**ClpP class serine protease (MMP0023) in Methanococcus maripaludis**

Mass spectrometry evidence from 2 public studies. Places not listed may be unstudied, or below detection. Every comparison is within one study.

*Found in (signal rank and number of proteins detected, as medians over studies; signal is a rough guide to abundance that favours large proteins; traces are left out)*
cultured cells [no. 560 of 1200 (2 studies, 420 to 700)]
cultured cells (Methanococcus maripaludis with Desulfovibrio vulgaris) [no. 1400 of 3000 (1 study)]

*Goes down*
HR2 coculture sample 300 vs ancestral coculture, in syntrophic coculture of Methanococcus maripaludis and Desulfovibrio vulgaris: 1.8× (n=5)
HR2 coculture sample 1000 vs ancestral coculture, in syntrophic coculture of Methanococcus maripaludis and Desulfovibrio vulgaris: 5.3× (n=5)